**SHexCer 18:1;O2/16:0;O**

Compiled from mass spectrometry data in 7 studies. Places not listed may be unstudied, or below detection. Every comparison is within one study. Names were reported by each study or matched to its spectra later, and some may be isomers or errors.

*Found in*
blood plasma (Mus musculus) [2 studies]
jejunum lumen (Homo sapiens) [1 study]
blood plasma (Homo sapiens) [1 study]
HT-1080 cells (Homo sapiens) [1 study]
feces (Mus musculus) [1 study]
heart (Mus musculus) [1 study]

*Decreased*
human feces | colorectal cancer vs healthy controls | 2.2x (n=30)